**Os02g0234800 (Os02g0234800 protein), Oryza sativa [Q6EUK2]**

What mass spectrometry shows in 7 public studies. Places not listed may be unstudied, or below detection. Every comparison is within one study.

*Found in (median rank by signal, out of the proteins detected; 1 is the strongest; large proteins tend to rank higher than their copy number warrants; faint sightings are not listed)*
- cultured cells — rank 500 of 1900 (1 study)
- seedling — rank 1300 of 4200 (1 study)
- shoot — rank 1600 of 4300 (1 study)
- shoot (Oryza sativa with Rhizoctonia solani) — rank 1600 of 4300 (1 study)
- leaf — rank 2900 of 7700 (4 studies, 1500 to 5000)
- seed — rank 2700 of 6000 (1 study)

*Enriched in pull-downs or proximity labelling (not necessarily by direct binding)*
- pull-down from GPX1-overexpressing line vs wild type [pull-downs from native extracts of 2-week-old rice seedlings]: 12-fold (n=3)